Title: uvrB (UvrABC system protein B) in Clostridioides difficile [Q180R0]

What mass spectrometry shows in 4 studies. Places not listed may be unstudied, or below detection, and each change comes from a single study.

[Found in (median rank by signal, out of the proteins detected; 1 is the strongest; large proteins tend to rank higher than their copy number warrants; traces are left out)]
cultured cells (Clostridioides difficile with Agathobacter rectalis) — no. 130 of 1700 (1 study)
cultured cells — no. 540 of 1700 (2 studies, 110 to 970)
spores — no. 460 of 1100 (1 study)

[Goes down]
Clostridioides difficile ATCC 9689 cells grown in RCM medium in a transwell bottom chamber; co-culture with Bifidobacterium longum (separated by transwell membrane, 10 h) vs monoculture: 5.7× (n=4)